== Homo sapiens B7Z8W3 cDNA FLJ53272, highly similar to Homo sapiens LIM domain 7 (LMO7), mRNA ==

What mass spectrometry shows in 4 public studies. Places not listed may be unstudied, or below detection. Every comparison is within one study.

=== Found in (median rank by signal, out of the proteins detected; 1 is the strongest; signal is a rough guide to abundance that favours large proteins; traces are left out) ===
• gingival fibroblasts (Homo sapiens with Human alphaherpesvirus 1)	rank 1400 of 5200 (1 study)
• coronary artery smooth muscle cells	rank 1600 of 4000 (1 study)
• SEM cells	rank 3600 of 8100 (1 study)
• KCNR cells	rank 5200 of 8700 (1 study)

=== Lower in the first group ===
• human SEM B-cell acute lymphoblastic leukemia cells carrying an auxin-inducible degron on CTCF | CTCF degradation by IAA (24 h) vs untreated | 1.4× (n=3)
• human SEM B-cell acute lymphoblastic leukemia cells carrying an auxin-inducible degron on CTCF | CTCF degradation by IAA (48 h) vs untreated | 1.4× (n=3)